# At4g27340, tRNA (guanine(37)-N(1))-methyltransferase 2 in Arabidopsis thaliana [Q6NQ64]

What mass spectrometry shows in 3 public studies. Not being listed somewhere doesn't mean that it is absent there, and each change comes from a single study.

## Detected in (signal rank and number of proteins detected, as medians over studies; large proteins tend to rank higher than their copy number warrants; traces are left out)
whole plant	no. 4700 of 10000 (1 study)
seedling	no. 4100 of 6100 (1 study)

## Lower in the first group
Arabidopsis thaliana Col-0 plants | nitrogen starvation vs control with nitrogen | 2.7-fold (n=4)
Arabidopsis thaliana plants | nitrogen starvation vs control with nitrogen, in atg5 knockout | 3.4-fold (n=4)